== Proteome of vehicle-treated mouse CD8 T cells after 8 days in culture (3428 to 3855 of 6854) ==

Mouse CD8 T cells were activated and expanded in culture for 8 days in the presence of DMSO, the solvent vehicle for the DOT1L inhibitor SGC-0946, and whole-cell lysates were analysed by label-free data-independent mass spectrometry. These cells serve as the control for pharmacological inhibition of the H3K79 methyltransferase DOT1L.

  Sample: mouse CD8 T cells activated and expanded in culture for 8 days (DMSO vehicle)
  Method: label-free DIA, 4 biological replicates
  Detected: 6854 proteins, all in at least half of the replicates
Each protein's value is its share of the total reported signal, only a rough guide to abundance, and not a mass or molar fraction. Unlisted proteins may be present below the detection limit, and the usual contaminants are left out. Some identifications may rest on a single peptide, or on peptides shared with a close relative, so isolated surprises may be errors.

Rank	Gene	Name	Amount (ppm)	Detected in
3428	Ezh1/Ezh2	Histone-lysine N-methyltransferase EZH1	19	4/4
3429	Clasp2	CLIP-associating protein 2	19	4/4
3430	Vmp1	Vacuole membrane protein 1	19	4/4
3431	Tfeb	Transcription factor EB	19	4/4
3432	Plcg2	1-phosphatidylinositol 4,5-bisphosphate phosphodiesterase gamma-2	19	4/4
3433	Golga5	Golgin subfamily A member 5	19	4/4
3434	Lin7c	Protein lin-7 homolog C	19	4/4
3435	Fgl2	Fibroleukin	19	4/4
3436	Mcrip1	Mapk-regulated corepressor-interacting protein 1	19	4/4
3437	Hjurp	Holliday junction recognition protein	19	4/4
3438	Ppil4	Peptidyl-prolyl cis-trans isomerase-like 4	19	4/4
3439	Carnmt1	Carnosine N-methyltransferase	19	4/4
3440	Slc25a51	Mitochondrial nicotinamide adenine dinucleotide transporter SLC25A51	19	4/4
3441	Gstk1	Glutathione S-transferase kappa 1	19	4/4
3442	Vwa8	von Willebrand factor A domain-containing protein 8	19	4/4
3443	Birc6	Dual E2 ubiquitin-conjugating enzyme/E3 ubiquitin-protein ligase BIRC6	19	4/4
3444	Cdan1	Codanin-1	19	4/4
3445	Gabarapl2	Gamma-aminobutyric acid receptor-associated protein-like 2	19	4/4
3446	Sms	Spermine synthase	19	4/4
3447	Eif1	Eukaryotic translation initiation factor 1	19	4/4
3448	Atad5	ATPase family AAA domain-containing protein 5	19	4/4
3449	Nt5c2	Cytosolic purine 5'-nucleotidase	19	4/4
3450	Sidt2	SID1 transmembrane family member 2	19	4/4
3451	Golga7	Golgin subfamily A member 7	19	4/4
3452	Lamtor3	Ragulator complex protein LAMTOR3	19	4/4
3453	Napg	Gamma-soluble NSF attachment protein	19	4/4
3454	Tgfbr2	TGF-beta receptor type-2	19	4/4
3455	Exoc8	Exocyst complex component 8	19	4/4
3456	Rbl1	Retinoblastoma-like protein 1	19	4/4
3457	Abhd12	Lysophosphatidylserine lipase ABHD12	19	4/4
3458	Bles03	UPF0696 protein C11orf68 homolog	19	4/4
3459	Rpp25l	Ribonuclease P protein subunit p25-like protein	19	4/4
3460	Metap2	Methionine aminopeptidase 2	19	4/4
3461	Cxxc1	CXXC-type zinc finger protein 1	19	4/4
3462	Acp3	Prostatic acid phosphatase	19	4/4
3463	Tmem87a	Transmembrane protein 87A	19	4/4
3464	Gmeb2	Glucocorticoid modulatory element-binding protein 2	19	4/4
3465	Eno2	Gamma-enolase	19	4/4
3466	Ddias	DNA damage-induced apoptosis suppressor protein	19	4/4
3467	Sigmar1	Sigma non-opioid intracellular receptor 1	19	4/4
3468	Carmil2	Capping protein, Arp2/3 and myosin-I linker protein 2	19	4/4
3469	Fxyd5	FXYD domain-containing ion transport regulator 5	19	4/4
3470	Tmbim6	Bax inhibitor 1	19	4/4
3471	Fmo5	Flavin-containing monooxygenase 5	19	4/4
3472	Ckap2	Cytoskeleton-associated protein 2	19	4/4
3473	Setd2	Histone-lysine N-methyltransferase SETD2	19	4/4
3474	Htra2	Serine protease HTRA2, mitochondrial	19	4/4
3475	Ip6k3	Inositol hexakisphosphate kinase 3	19	3/4
3476	Cd37	Leukocyte antigen CD37	19	4/4
3477	Ado	2-aminoethanethiol dioxygenase	19	4/4
3478	Sbno1/Sbno2	Protein strawberry notch homolog 1	19	4/4
3479	Dus3l	tRNA-dihydrouridine(47) synthase [NAD(P)(+)]-like	19	4/4
3480	Pdzd8	PDZ domain-containing protein 8	19	4/4
3481	Anapc7	Anaphase-promoting complex subunit 7	19	4/4
3482	Arhgef18	Rho guanine nucleotide exchange factor 18	19	4/4
3483	Gk	Glycerol kinase	19	4/4
3484	Ormdl1	ORM1-like protein 1	19	4/4
3485	Itpr2	Inositol 1,4,5-trisphosphate-gated calcium channel ITPR2	19	4/4
3486	Ehhadh	Peroxisomal bifunctional enzyme	19	4/4
3487	Rbx1	E3 ubiquitin-protein ligase RBX1	19	4/4
3488	Arl1	ADP-ribosylation factor-like protein 1	19	4/4
3489	Itpr3	Inositol 1,4,5-trisphosphate-gated calcium channel ITPR3	19	4/4
3490	Tor1b	Torsin-1B	19	4/4
3491	Setd1a	Histone-lysine N-methyltransferase SETD1A	19	4/4
3492	Sirt2	NAD-dependent protein deacetylase sirtuin-2	19	4/4
3493	Myd88	Myeloid differentiation primary response protein MyD88	19	4/4
3494	Ndfip1	NEDD4 family-interacting protein 1	19	3/4
3495	Rnf31	E3 ubiquitin-protein ligase RNF31	19	4/4
3496	Psme4	Proteasome activator complex subunit 4	19	4/4
3497	Eomes	Eomesodermin homolog	19	4/4
3498	Hddc2	5'-deoxynucleotidase HDDC2	19	4/4
3499	Ttc4	Tetratricopeptide repeat protein 4	19	4/4
3500	Ankfy1	Rabankyrin-5	19	4/4
3501	Tbcel	Tubulin-specific chaperone cofactor E-like protein	19	4/4
3502	Rprd2	Regulation of nuclear pre-mRNA domain-containing protein 2	19	4/4
3503	Afm	Afamin	19	4/4
3504	Timm29	Mitochondrial import inner membrane translocase subunit Tim29	19	4/4
3505	Bud23	18S rRNA (guanine-N(7))-methyltransferase	19	4/4
3506	Mtmr12	Myotubularin-related protein 12	19	4/4
3507	Pxmp4	Peroxisomal membrane protein 4	19	4/4
3508	Tnfrsf18	Tumor necrosis factor receptor superfamily member 18	19	4/4
3509	Slc28a2	Sodium/nucleoside cotransporter 2	19	4/4
3510	Serf2	Small EDRK-rich factor 2	19	4/4
3511	Mtg1	Mitochondrial ribosome-associated GTPase 1	19	4/4
3512	Dipk2a	Divergent protein kinase domain 2A	19	4/4
3513	Heatr3	HEAT repeat-containing protein 3	19	4/4
3514	Carhsp1	Calcium-regulated heat stable protein 1	19	4/4
3515	Rbm42	RNA-binding protein 42	19	4/4
3516	Coil	Coilin	18	4/4
3517	Pus3	tRNA pseudouridine(38/39) synthase	18	4/4
3518	Usp25	Ubiquitin carboxyl-terminal hydrolase 25	18	4/4
3519	Alkbh5	RNA demethylase ALKBH5	18	4/4
3520	Tefm	Transcription elongation factor, mitochondrial	18	4/4
3521	Epb41	Protein 4.1	18	4/4
3522	Gnl1	Guanine nucleotide-binding protein-like 1	18	4/4
3523	Ints6	Integrator complex subunit 6	18	4/4
3524	Ppm1f	Protein phosphatase 1F	18	4/4
3525	Ncoa3	Nuclear receptor coactivator 3	18	4/4
3526	Hid1	Protein HID1	18	4/4
3527	Htatsf1	17S U2 SnRNP complex component HTATSF1	18	4/4
3528	Slc35c1	GDP-fucose transporter 1	18	4/4
3529	Znf706	Zinc finger protein 706	18	4/4
3530	Ifi30	Gamma-interferon-inducible lysosomal thiol reductase	18	4/4
3531	Cenpt	Centromere protein T	18	4/4
3532	Cd6	T-cell differentiation antigen CD6	18	4/4
3533	Ndrg1	Protein NDRG1	18	4/4
3534	Ybx3	Y-box-binding protein 3	18	4/4
3535	Cyb5r1	NADH-cytochrome b5 reductase 1	18	4/4
3536	Rad51	DNA repair protein RAD51 homolog 1	18	4/4
3537	Myo5a	Unconventional myosin-Va	18	4/4
3538	Rbck1	RanBP-type and C3HC4-type zinc finger-containing protein 1	18	4/4
3539	Txndc9	Thioredoxin domain-containing protein 9	18	4/4
3540	Tmem192	Transmembrane protein 192	18	4/4
3541	Cbx4	E3 SUMO-protein ligase CBX4	18	4/4
3542	Slu7	Pre-mRNA-splicing factor SLU7	18	4/4
3543	Manba	Beta-mannosidase	18	4/4
3544	Klc1	Kinesin light chain 1	18	4/4
3545	Ykt6	Synaptobrevin homolog YKT6	18	4/4
3546	Coa7	Cytochrome c oxidase assembly factor 7	18	4/4
3547	Ment	Protein MENT	18	4/4
3548	Washc1	WASH complex subunit 1	18	4/4
3549	Hectd1	E3 ubiquitin-protein ligase HECTD1	18	4/4
3550	Gabpb2	GA-binding protein subunit beta-2	18	4/4
3551	Tmem165	Putative divalent cation/proton antiporter TMEM165	18	4/4
3552	Gatd1	Glutamine amidotransferase-like class 1 domain-containing protein 1	18	4/4
3553	Tspan13	Tetraspanin-13	18	4/4
3554	Prpf39	Pre-mRNA-processing factor 39	18	4/4
3555	Itch	E3 ubiquitin-protein ligase Itchy	18	4/4
3556	Ints8	Integrator complex subunit 8	18	4/4
3557	Nle1	Notchless protein homolog 1	18	4/4
3558	Aldh3a1/Aldh3a2	Aldehyde dehydrogenase, dimeric NADP-preferring	18	4/4
3559	Adss1/Adss2	Adenylosuccinate synthetase isozyme 1	18	4/4
3560	Mrpl54	Large ribosomal subunit protein mL54	18	4/4
3561	Gins4	DNA replication complex GINS protein SLD5	18	4/4
3562	Pars2	Probable proline--tRNA ligase, mitochondrial	18	4/4
3563	Lig3	DNA ligase 3	18	4/4
3564	Nkap	NF-kappa-B-activating protein	18	4/4
3565	Rnf214	RING finger protein 214	18	4/4
3566	Myo1c	Unconventional myosin-Ic	18	4/4
3567	Eef1akmt1	EEF1A lysine methyltransferase 1	18	4/4
3568	Ovca2	Esterase OVCA2	18	4/4
3569	Cenpp	Centromere protein P	18	4/4
3570	Mvb12a	Multivesicular body subunit 12A	18	4/4
3571	Creg1	Protein CREG1	18	4/4
3572	Scaf4	SR-related and CTD-associated factor 4	18	4/4
3573	Tbce	Tubulin-specific chaperone E	18	4/4
3574	Acad10	Acyl-CoA dehydrogenase family member 10	18	4/4
3575	Pnisr	Arginine/serine-rich protein PNISR	18	4/4
3576	Nucb2	Nucleobindin-2	18	4/4
3577	Kdm5a	Lysine-specific demethylase 5A	18	4/4
3578	Gnl2	Nucleolar GTP-binding protein 2	18	4/4
3579	Larp4b	La-related protein 4B	18	4/4
3580	Maz	Myc-associated zinc finger protein	18	4/4
3581	Tbc1d1	TBC1 domain family member 1	18	4/4
3582	Senp1	Sentrin-specific protease 1	18	4/4
3583	Rps6ka5	Ribosomal protein S6 kinase alpha-5	18	4/4
3584	Dgkz	Diacylglycerol kinase zeta	18	4/4
3585	Ptpmt1	Phosphatidylglycerophosphatase and protein-tyrosine phosphatase 1	18	4/4
3586	Utp25	U3 small nucleolar RNA-associated protein 25 homolog	18	4/4
3587	Slc2a3	Solute carrier family 2, facilitated glucose transporter member 3	18	4/4
3588	Commd5	COMM domain-containing protein 5	18	4/4
3589	Bicd2	Protein bicaudal D homolog 2	18	4/4
3590	Fmc1	Protein FMC1 homolog	18	4/4
3591	Dennd4c	DENN domain-containing protein 4C	18	4/4
3592	Eif2ak2	Interferon-induced, double-stranded RNA-activated protein kinase	18	4/4
3593	Zfp36l2/Zfp36l1	mRNA decay activator protein ZFP36L2	18	4/4
3594	Trmt10c	tRNA methyltransferase 10 homolog C	18	4/4
3595	Ggps1	Geranylgeranyl pyrophosphate synthase	18	4/4
3596	Gatad1	GATA zinc finger domain-containing protein 1	18	4/4
3597	Zw10	Centromere/kinetochore protein zw10 homolog	18	4/4
3598	Smap1	Stromal membrane-associated protein 1	18	4/4
3599	Mcl1	Induced myeloid leukemia cell differentiation protein Mcl-1 homolog	18	4/4
3600	Apip	Methylthioribulose-1-phosphate dehydratase	18	4/4
3601	Rabac1	Prenylated Rab acceptor protein 1	18	4/4
3602	Akr1b7	Aldo-keto reductase family 1 member B7	18	4/4
3603	Vnn1	Pantetheinase	18	4/4
3604	Cks2	Cyclin-dependent kinases regulatory subunit 2	18	4/4
3605	Bnip1	Vesicle transport protein SEC20	18	4/4
3606	Tom1	Target of Myb1 membrane trafficking protein	18	4/4
3607	Wdr48	WD repeat-containing protein 48	18	4/4
3608	Chd1	Chromodomain-helicase-DNA-binding protein 1	18	4/4
3609	Bod1l	Biorientation of chromosomes in cell division protein 1-like 1	18	4/4
3610	Trac	T-cell receptor alpha chain constant	17	4/4
3611	Armc6	Armadillo repeat-containing protein 6	17	4/4
3612	Mrgbp	MRG/MORF4L-binding protein	17	4/4
3613	Pum1	Pumilio homolog 1	17	4/4
3614	Eif2ak3	Eukaryotic translation initiation factor 2-alpha kinase 3	17	4/4
3615	Rab29/Rab32	Ras-related protein Rab-7L1	17	4/4
3616	Taf10	Transcription initiation factor TFIID subunit 10	17	4/4
3617	Med12	Mediator of RNA polymerase II transcription subunit 12	17	4/4
3618	Lsm12	Protein LSM12	17	4/4
3619	Ppme1	Protein phosphatase methylesterase 1	17	4/4
3620	Trafd1	TRAF-type zinc finger domain-containing protein 1	17	4/4
3621	Elp4	Elongator complex protein 4	17	4/4
3622	Traf1	TNF receptor-associated factor 1	17	4/4
3623	Vti1a	Vesicle transport through interaction with t-SNAREs homolog 1A	17	4/4
3624	Slc38a2	Sodium-coupled neutral amino acid symporter 2	17	4/4
3625	Prkch	Protein kinase C eta type	17	4/4
3626	Fgr/Fyn	Tyrosine-protein kinase Fgr	17	4/4
3627	Slc25a17	Peroxisomal membrane protein PMP34	17	4/4
3628	Slc16a1	Monocarboxylate transporter 1	17	4/4
3629	Lrp10	Low-density lipoprotein receptor-related protein 10	17	4/4
3630	Nck2/Nck1	Cytoplasmic protein NCK2	17	4/4
3631	Fdx1	Adrenodoxin, mitochondrial	17	4/4
3632	Odr4	Protein odr-4 homolog	17	4/4
3633	Fv4	Retrovirus-related Env polyprotein from Fv-4 locus	17	4/4
3634	Cops5	COP9 signalosome complex subunit 5	17	4/4
3635	Selenoo	Protein adenylyltransferase SelO, mitochondrial	17	4/4
3636	Dhx29	ATP-dependent RNA helicase DHX29	17	4/4
3637	Prrc2b	Protein PRRC2B	17	4/4
3638	Prf1	Perforin-1	17	4/4
3639	Ktn1	Kinectin	17	4/4
3640	Smpd1	Sphingomyelin phosphodiesterase	17	4/4
3641	Nktr	NK-tumor recognition protein	17	4/4
3642	Atg12	Ubiquitin-like protein ATG12	17	4/4
3643	Tcf7	Transcription factor 7	17	4/4
3644	Rabggta	Geranylgeranyl transferase type-2 subunit alpha	17	4/4
3645	Aurkaip1	Small ribosomal subunit protein mS38	17	4/4
3646	Arid1b	AT-rich interactive domain-containing protein 1B	17	4/4
3647	Lrch3	DISP complex protein LRCH3	17	4/4
3648	Mapkapk3	MAP kinase-activated protein kinase 3	17	4/4
3649	Cdk4	Cyclin-dependent kinase 4	17	4/4
3650	Hip1/Hip1r	Huntingtin-interacting protein 1	17	4/4
3651	Tktl2	Transketolase-like protein 2	17	4/4
3652	Lxn	Latexin	17	4/4
3653	Wdr44	WD repeat-containing protein 44	17	4/4
3654	Bud13	BUD13 homolog	17	4/4
3655	Washc4	WASH complex subunit 4	17	4/4
3656	Sell	L-selectin	17	4/4
3657	Tgs1	Trimethylguanosine synthase	17	4/4
3658	Nme7	Nucleoside diphosphate kinase homolog 7	17	4/4
3659	Pld4	5'-3' exonuclease PLD4	17	4/4
3660	Nt5dc1	5'-nucleotidase domain-containing protein 1	17	4/4
3661	Anapc2	Anaphase-promoting complex subunit 2	17	4/4
3662	Nsun5	28S rRNA (cytosine-C(5))-methyltransferase	17	4/4
3663	Stx7	Syntaxin-7	17	4/4
3664	Xdh	Xanthine dehydrogenase/oxidase	17	4/4
3665	Smad3	Mothers against decapentaplegic homolog 3	17	4/4
3666	Idh1	Isocitrate dehydrogenase [NADP] cytoplasmic	17	4/4
3667	Elp2	Elongator complex protein 2	17	4/4
3668	Mycbp	c-Myc-binding protein	17	4/4
3669	Map2k2	Dual specificity mitogen-activated protein kinase kinase 2	17	4/4
3670	Osbp	Oxysterol-binding protein 1	17	4/4
3671	Kdm3b	Lysine-specific demethylase 3B	17	4/4
3672	Phc2	Polyhomeotic-like protein 2	17	4/4
3673	Rbm12b2/Rbm12b1	RNA-binding protein 12B-B	17	4/4
3674	Ttf1	Transcription termination factor 1	17	4/4
3675	Ccdc134	Coiled-coil domain-containing protein 134	17	4/4
3676	Rftn1	Raftlin	17	4/4
3677	Klc2	Kinesin light chain 2	17	4/4
3678	Bub1b	Mitotic checkpoint serine/threonine-protein kinase BUB1 beta	17	4/4
3679	Cwf19l1	CWF19-like protein 1	17	4/4
3680	H2bc18	Histone H2B type 2-B	17	4/4
3681	Prmt3	Protein arginine N-methyltransferase 3	17	4/4
3682	Ets1	Protein C-ets-1	17	4/4
3683	Gfm2	Ribosome-releasing factor 2, mitochondrial	17	4/4
3684	Selenok	Selenoprotein K	17	4/4
3685	Ube4a	Ubiquitin conjugation factor E4 A	17	4/4
3686	Gtf3c1	General transcription factor 3C polypeptide 1	17	4/4
3687	Tmc8	Transmembrane channel-like protein 8	17	4/4
3688	Cwc27	Spliceosome-associated protein CWC27 homolog	17	4/4
3689	Exosc3	Exosome complex component RRP40	17	4/4
3690	Rsl24d1	Probable ribosome biogenesis protein RLP24	17	4/4
3691	Slc38a1	Sodium-coupled neutral amino acid symporter 1	17	4/4
3692	Znf865	Zinc finger protein 865	17	4/4
3693	Stambp	STAM-binding protein	17	4/4
3694	Nudt3	Diphosphoinositol polyphosphate phosphohydrolase 1	17	4/4
3695	Dda1	DET1- and DDB1-associated protein 1	17	4/4
3696	Dcaf8	DDB1- and CUL4-associated factor 8	17	4/4
3697	Ciao1	Probable cytosolic iron-sulfur protein assembly protein CIAO1	17	4/4
3698	Gtf2e1	General transcription factor IIE subunit 1	17	4/4
3699	Pten	Phosphatidylinositol 3,4,5-trisphosphate 3-phosphatase and dual-specificity protein phosphatase PTEN	17	4/4
3700	Gpsm3	G-protein-signaling modulator 3	17	4/4
3701	Rpp40	Ribonuclease P protein subunit p40	17	4/4
3702	Mfn2	Mitofusin-2	17	4/4
3703	Rcbtb2	RCC1 and BTB domain-containing protein 2	17	4/4
3704	Dmac1	Distal membrane-arm assembly complex protein 1	17	4/4
3705	Clcc1	Chloride channel CLIC-like protein 1	17	4/4
3706	Ripor2	Rho family-interacting cell polarization regulator 2	17	4/4
3707	Wdr4	tRNA (guanine-N(7)-)-methyltransferase non-catalytic subunit WDR4	17	4/4
3708	Glmp	Glycosylated lysosomal membrane protein	17	4/4
3709	Vamp4	Vesicle-associated membrane protein 4	17	4/4
3710	Slmap	Sarcolemmal membrane-associated protein	16	4/4
3711	Bst2	Bone marrow stromal antigen 2	16	4/4
3712	Pole2	DNA polymerase epsilon subunit 2	16	4/4
3713	Tbc1d10b	TBC1 domain family member 10B	16	4/4
3714	Tm9sf1	Transmembrane 9 superfamily member 1	16	4/4
3715	Exog	Nuclease EXOG, mitochondrial	16	4/4
3716	Pde3b	cGMP-inhibited 3',5'-cyclic phosphodiesterase 3B	16	4/4
3717	Cdk5	Cyclin-dependent kinase 5	16	4/4
3718	Aida	Axin interactor, dorsalization-associated protein	16	4/4
3719	Rbm26	RNA-binding protein 26	16	4/4
3720	Hexim1	Protein HEXIM1	16	4/4
3721	Gltp	Glycolipid transfer protein	16	4/4
3722	Herc2	E3 ubiquitin-protein ligase HERC2	16	4/4
3723	Cmah	Cytidine monophosphate-N-acetylneuraminic acid hydroxylase	16	4/4
3724	Parp3	Protein mono-ADP-ribosyltransferase PARP3	16	4/4
3725	Cdkal1	Threonylcarbamoyladenosine tRNA methylthiotransferase	16	4/4
3726	Ube2v2	Ubiquitin-conjugating enzyme E2 variant 2	16	4/4
3727	Egln1	Egl nine homolog 1	16	4/4
3728	Gnpat	Dihydroxyacetone phosphate acyltransferase	16	4/4
3729	Btf3l4	Transcription factor BTF3 homolog 4	16	4/4
3730	St3gal6	Type 2 lactosamine alpha-2,3-sialyltransferase	16	4/4
3731	Uba5	Ubiquitin-like modifier-activating enzyme 5	16	4/4
3732	Setd3	Actin-histidine N-methyltransferase	16	4/4
3733	Syvn1	E3 ubiquitin-protein ligase synoviolin	16	4/4
3734	Pip4k2b	Phosphatidylinositol 5-phosphate 4-kinase type-2 beta	16	4/4
3735	Guf1	Translation factor Guf1, mitochondrial	16	4/4
3736	Tex264	Testis-expressed protein 264 homolog	16	4/4
3737	Terf1	Telomeric repeat-binding factor 1	16	4/4
3738	Ccdc86	Coiled-coil domain-containing protein 86	16	4/4
3739	Pofut1	GDP-fucose protein O-fucosyltransferase 1	16	4/4
3740	Fsaf1	40S small subunit processome assembly factor 1	16	4/4
3741	Tmem186	Transmembrane protein 186	16	4/4
3742	Vcl	Vinculin	16	4/4
3743	Scyl2	SCY1-like protein 2	16	4/4
3744	Polr3f	DNA-directed RNA polymerase III subunit RPC6	16	4/4
3745	Tbc1d17	TBC1 domain family member 17	16	4/4
3746	Orc6	Origin recognition complex subunit 6	16	4/4
3747	Fads1	Acyl-CoA (8-3)-desaturase	16	4/4
3748	Phax	Phosphorylated adapter RNA export protein	16	4/4
3749	Dtd1	D-aminoacyl-tRNA deacylase 1	16	4/4
3750	Mtif3	Translation initiation factor IF-3, mitochondrial	16	4/4
3751	Cib1	Calcium and integrin-binding protein 1	16	4/4
3752	Suds3	Sin3 histone deacetylase corepressor complex component SDS3	16	4/4
3753	Ehmt2	Histone-lysine N-methyltransferase EHMT2	16	4/4
3754	Dis3l2	DIS3-like exonuclease 2	16	4/4
3755	Pkmyt1	Membrane-associated tyrosine- and threonine-specific cdc2-inhibitory kinase	16	4/4
3756	Usp24	Ubiquitin carboxyl-terminal hydrolase 24	16	4/4
3757	Nkrf	NF-kappa-B-repressing factor	16	4/4
3758	Trmt1l	tRNA (guanine(27)-N(2))-dimethyltransferase	16	4/4
3759	Mrm3	rRNA methyltransferase 3, mitochondrial	16	4/4
3760	Spc24	Kinetochore protein Spc24	16	4/4
3761	Irf9	Interferon regulatory factor 9	16	4/4
3762	Wdr26	WD repeat-containing protein 26	16	4/4
3763	Tigar	Fructose-2,6-bisphosphatase TIGAR	16	4/4
3764	Snap23	Synaptosomal-associated protein 23	16	4/4
3765	Cdk19	Cyclin-dependent kinase 19	16	4/4
3766	Gfer	FAD-linked sulfhydryl oxidase ALR	16	4/4
3767	Orc5	Origin recognition complex subunit 5	16	4/4
3768	Hectd3	E3 ubiquitin-protein ligase HECTD3	16	4/4
3769	Snrnp27	U4/U6.U5 small nuclear ribonucleoprotein 27 kDa protein	16	4/4
3770	Ctu2	Cytoplasmic tRNA 2-thiolation protein 2	16	4/4
3771	Klhdc4	Kelch domain-containing protein 4	16	4/4
3772	Ccdc50	Coiled-coil domain-containing protein 50	16	4/4
3773	Med16	Mediator of RNA polymerase II transcription subunit 16	16	4/4
3774	Acd	Adrenocortical dysplasia protein	16	4/4
3775	Tssc4	U5 small nuclear ribonucleoprotein TSSC4	16	4/4
3776	Srp19	Signal recognition particle 19 kDa protein	16	4/4
3777	Cdc34	Ubiquitin-conjugating enzyme E2 R1	16	4/4
3778	Fam32a	Protein FAM32A	16	4/4
3779	Ttc5	Tetratricopeptide repeat protein 5	16	4/4
3780	Pdcl3	Phosducin-like protein 3	16	4/4
3781	Rassf5	Ras association domain-containing protein 5	16	4/4
3782	Nlrc3	Protein NLRC3	16	4/4
3783	Lipt1	Lipoyl amidotransferase LIPT1, mitochondrial	16	4/4
3784	Eya3	Protein phosphatase EYA3	16	4/4
3785	Nfrkb	Nuclear factor related to kappa-B-binding protein	16	4/4
3786	Trim56	E3 ubiquitin-protein ligase TRIM56	16	4/4
3787	Znf800	Zinc finger protein 800	16	4/4
3788	Uxs1	UDP-glucuronic acid decarboxylase 1	16	4/4
3789	Fcho1	F-BAR domain only protein 1	16	4/4
3790	Arid4a	AT-rich interactive domain-containing protein 4A	16	4/4
3791	Qrsl1	Glutamyl-tRNA(Gln) amidotransferase subunit A, mitochondrial	16	4/4
3792	Ikbkg	NF-kappa-B essential modulator	16	4/4
3793	Exoc4	Exocyst complex component 4	16	4/4
3794	Cyp20a1	Cytochrome P450 20A1	16	4/4
3795	Ppp6r2	Serine/threonine-protein phosphatase 6 regulatory subunit 2	16	3/4
3796	Sap30bp	SAP30-binding protein	16	4/4
3797	Chmp2b	Charged multivesicular body protein 2b	16	4/4
3798	Cep250	Centrosome-associated protein CEP250	16	4/4
3799	Ndfip2	NEDD4 family-interacting protein 2	16	4/4
3800	Strn3	Striatin-3	16	4/4
3801	Lsm1	U6 snRNA-associated Sm-like protein LSm1	16	4/4
3802	Mrps31	Small ribosomal subunit protein mS31	16	4/4
3803	Rab37	Ras-related protein Rab-37	16	4/4
3804	Ube2d1	Ubiquitin-conjugating enzyme E2 D1	16	3/4
3805	Vps13a	Intermembrane lipid transfer protein VPS13A	16	4/4
3806	Ehmt1	Histone-lysine N-methyltransferase EHMT1	16	4/4
3807	Orc3	Origin recognition complex subunit 3	16	4/4
3808	Foxo1	Forkhead box protein O1	16	4/4
3809	Ptdss1	Phosphatidylserine synthase 1	16	4/4
3810	Men1	Menin	16	4/4
3811	Echdc1	Ethylmalonyl-CoA decarboxylase	16	4/4
3812	Tmlhe	Trimethyllysine dioxygenase, mitochondrial	16	4/4
3813	Wdr70	WD repeat-containing protein 70	16	4/4
3814	Cic	Protein capicua homolog	16	4/4
3815	Anapc5	Anaphase-promoting complex subunit 5	16	4/4
3816	Q8R3Y5	Uncharacterized protein C19orf47 homolog	16	4/4
3817	Mcm3ap	Germinal-center associated nuclear protein	16	4/4
3818	Tyw1	S-adenosyl-L-methionine-dependent tRNA 4-demethylwyosine synthase TYW1	16	4/4
3819	Taf12	Transcription initiation factor TFIID subunit 12	16	4/4
3820	Cd2ap	CD2-associated protein	16	4/4
3821	Rmdn3	Regulator of microtubule dynamics protein 3	16	4/4
3822	Atp6ap2	Renin receptor	16	4/4
3823	Sfswap	Splicing factor, suppressor of white-apricot homolog	16	4/4
3824	Lclat1	Lysocardiolipin acyltransferase 1	16	4/4
3825	Tsc22d4	TSC22 domain family protein 4	16	4/4
3826	Yeats2	YEATS domain-containing protein 2	16	4/4
3827	Marf1	Meiosis regulator and mRNA stability factor 1	16	4/4
3828	Fahd2a	Oxaloacetate tautomerase Fahd2a, mitochondrial	16	4/4
3829	Fgd3	FYVE, RhoGEF and PH domain-containing protein 3	16	4/4
3830	Nudt14	Uridine diphosphate glucose pyrophosphatase NUDT14	15	4/4
3831	Washc3	WASH complex subunit 3	15	4/4
3832	Tmem41b	Transmembrane protein 41B	15	4/4
3833	Zfy1	Zinc finger Y-chromosomal protein 1	15	4/4
3834	FRRS1	Ferric-chelate reductase 1	15	4/4
3835	Zmynd11	Zinc finger MYND domain-containing protein 11	15	4/4
3836	Strbp	Spermatid perinuclear RNA-binding protein	15	4/4
3837	Tusc3	Dolichyl-diphosphooligosaccharide--protein glycosyltransferase subunit TUSC3	15	4/4
3838	Pwp1	Periodic tryptophan protein 1 homolog	15	4/4
3839	Sidt1	SID1 transmembrane family member 1	15	4/4
3840	Isca2	Iron-sulfur cluster assembly 2 homolog, mitochondrial	15	4/4
3841	Ntpcr	Cancer-related nucleoside-triphosphatase homolog	15	4/4
3842	Pusl1	tRNA pseudouridine synthase-like 1	15	4/4
3843	Pex16	Peroxisomal membrane protein PEX16	15	4/4
3844	Mphosph6	M-phase phosphoprotein 6	15	4/4
3845	Brd8	Bromodomain-containing protein 8	15	4/4
3846	Mrps11	Small ribosomal subunit protein uS11m	15	4/4
3847	Wwp2	NEDD4-like E3 ubiquitin-protein ligase WWP2	15	4/4
3848	Nedd1	Protein NEDD1	15	4/4
3849	Ppp2r2d	Serine/threonine-protein phosphatase 2A 55 kDa regulatory subunit B delta isoform	15	4/4
3850	Vps45	Vacuolar protein sorting-associated protein 45	15	4/4
3851	Tbk1	Serine/threonine-protein kinase TBK1	15	4/4
3852	Ptpn11	Tyrosine-protein phosphatase non-receptor type 11	15	4/4
3853	Cox15	Heme A synthase COX15	15	4/4
3854	Ankle2	Ankyrin repeat and LEM domain-containing protein 2	15	4/4
3855	Ankrd13a	Ankyrin repeat domain-containing protein 13A	15	4/4